**Integrin alpha FG-GAP repeat containing 1 (ITFG1) in Canis lupus**

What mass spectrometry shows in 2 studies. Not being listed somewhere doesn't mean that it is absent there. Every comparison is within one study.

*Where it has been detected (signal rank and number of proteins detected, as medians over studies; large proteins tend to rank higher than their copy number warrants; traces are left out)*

- endothelial colony-forming cells  #3300 of 7200 (1 study)

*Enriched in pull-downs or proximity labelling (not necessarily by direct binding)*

- claudin 14 pull-down vs GFP alone, in anti-GFP pull-downs from MDCK-C7 cells expressing tagged human claudins or GFP: quantified only in Claudin 14 (n=4)
- claudin 15 pull-down vs GFP alone, in anti-GFP pull-downs from MDCK-C7 cells expressing tagged human claudins or GFP: quantified only in Claudin 15 (n=4)
- claudin 5 pull-down vs GFP alone, in anti-GFP pull-downs from MDCK-C7 cells expressing tagged human claudins or GFP: quantified only in Claudin 5 (n=4)
- claudin 9 pull-down vs GFP alone, in anti-GFP pull-downs from MDCK-C7 cells expressing tagged human claudins or GFP: quantified only in Claudin 9 (n=4)